**Cer 20:0;O3/24:1**

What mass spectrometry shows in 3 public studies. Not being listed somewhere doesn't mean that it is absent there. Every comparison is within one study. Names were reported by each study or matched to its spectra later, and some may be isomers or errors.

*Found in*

• dorsolateral prefrontal cortex (Homo sapiens) — 1 study
• small intestine (Mus musculus) — 1 study
• bone marrow-derived macrophages (Mus musculus) — 1 study

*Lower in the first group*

• LPS plus IFNγ vs untreated, in bone marrow-derived macrophages from mice: 1.8x (n=4)